**Sus scrofa SMARCAD1 SWI/SNF-related matrix-associated actin-dependent regulator of chromatin subfamily A containing DEAD/H box 1 [A0A286ZKS9]**

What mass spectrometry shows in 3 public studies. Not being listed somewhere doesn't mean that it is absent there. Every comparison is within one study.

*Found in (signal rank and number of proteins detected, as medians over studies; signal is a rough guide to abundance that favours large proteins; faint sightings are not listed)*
granulosa cells; #2900 of 4300 (1 study)
pancreas; #4000 of 6000 (1 study)
pancreatic ductal organoids; #5500 of 8300 (1 study)